## Protocadherin gamma-A3 (PCDHGA3), Homo sapiens

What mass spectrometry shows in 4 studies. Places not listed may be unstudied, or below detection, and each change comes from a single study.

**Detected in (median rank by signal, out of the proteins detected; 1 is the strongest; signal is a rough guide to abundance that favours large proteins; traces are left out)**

ovarian tumor  no. 3900 of 8900 (1 study)
prefrontal cortex  no. 5200 of 8500 (1 study)

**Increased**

10-week cortical organoids differentiated from human induced pluripotent stem cells vs human induced pluripotent stem cells (UCLiOO017-A-1 line) | cortical organoids (IDMA medium) vs undifferentiated iPSCs | quantified only in IDMA organoid (n=3)

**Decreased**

human KASUMI-10 acute lymphoblastic leukemia cells | triciribine (24 h) vs DMSO (24 h) | 1.7-fold (n=4)